# Nuclear exosome regulator NRDE2 (nrde-2), Caenorhabditis elegans

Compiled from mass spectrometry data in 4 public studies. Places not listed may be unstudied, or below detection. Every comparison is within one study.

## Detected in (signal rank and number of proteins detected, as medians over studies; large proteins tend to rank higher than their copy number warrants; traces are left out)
gonad — #300 of 2700 (1 study)
young adult — #2000 of 5400 (1 study)
whole animal — #3600 of 6000 (1 study)

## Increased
insoluble protein aggregates from Caenorhabditis elegans; day 6 vs day 0, wild type: 1.7× (n=3)